# Siderophore biosynthesis protein, putative (PP_4245), Pseudomonas putida

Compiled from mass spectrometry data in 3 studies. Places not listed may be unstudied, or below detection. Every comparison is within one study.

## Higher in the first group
• Pseudomonas putida KT2440 wild-type strain cultures | acetate vs glucose as carbon source | 38× (n=3)
• cells of engineered Pseudomonas putida KT2440 strains | evolved strain LSM1 vs parental strain JE3692, both in glucose minimal medium | quantified only in Evolved glucose (n=4)
• cells of engineered Pseudomonas putida KT2440 strains | evolved strain LSM1 vs parental strain JE3692, both in high sugar mixture medium | quantified only in Evolved sugar mix (n=4)
• genome-reduced Pseudomonas putida KT2440 SEM1.4 cells grown on acetate minimal medium | gacA E197K and fabB L77P double mutant vs parental strain, both grown in 100 mM acetate | quantified only in Double mutant (n=4)